**Amt – Aminomethyltransferase, Rattus norvegicus [A0A8I6A0K6]**

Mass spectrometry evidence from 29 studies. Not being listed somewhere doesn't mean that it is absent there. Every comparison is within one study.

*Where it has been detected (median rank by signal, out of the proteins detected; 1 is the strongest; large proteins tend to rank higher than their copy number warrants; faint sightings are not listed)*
kidney [rank 290 of 6200 (4 studies, 270 to 650)]
kidney tubules [rank 290 of 5900 (1 study)]
glomerulus [rank 380 of 6200 (1 study)]
liver [rank 650 of 3600 (8 studies, middle half 570 to 680)]
primary hepatocytes [rank 740 of 2200 (1 study)]
trigeminal ganglion [rank 1600 of 4800 (1 study)]
heart primordium [rank 2000 of 7200 (1 study)]
prostate [rank 1700 of 3900 (1 study)]
right atrium [rank 2200 of 5700 (1 study)]
neurointermediate lobe of pituitary [rank 2500 of 7400 (2 studies, 2400 to 2600)]
hippocampus [rank 2600 of 8000 (3 studies, 2300 to 3900)]
primitive heart tube [rank 2500 of 7100 (1 study)]
submandibular gland [rank 2200 of 4700 (1 study)]
left atrium [rank 2600 of 5600 (1 study)]
medial amygdala [rank 2400 of 4500 (1 study)]
brain [rank 3000 of 6100 (2 studies, 2100 to 3800)]
spinal cord [rank 3100 of 6700 (2 studies, 2600 to 3700)]
cortical neurons [rank 2800 of 4700 (1 study)]
medial prefrontal cortex [rank 2900 of 4500 (1 study)]
lung [rank 4100 of 7600 (2 studies, 3000 to 5100)]
right ventricle [rank 3700 of 5300 (1 study)]

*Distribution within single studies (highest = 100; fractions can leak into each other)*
right atrium 100, left atrium 72, right ventricle 20, left ventricle 10
kidney 100, lung 9

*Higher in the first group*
liver of adult male Sprague-Dawley rats fed a standard diet | high-dose disulfiram vs control diet | 1.5x (n=8)

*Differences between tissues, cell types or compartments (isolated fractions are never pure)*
Rattus norvegicus | brain vs liver | 5.1x lower (n=3)
Rattus norvegicus | tubules vs glomeruli, after ex vivo perifusion | 1.8x higher (n=3)
heart tissue of rats | left atrium vs left ventricle | 7x higher (n=3)
Rattus norvegicus | lung vs kidney | 12x lower (n=4)
heart tissue of rats | right atrium vs right ventricle | 4.7x higher (n=3)
Rattus norvegicus | testis vs kidney | quantified only in kidney (n=4)
Rattus norvegicus | testis vs liver | quantified only in liver (n=3)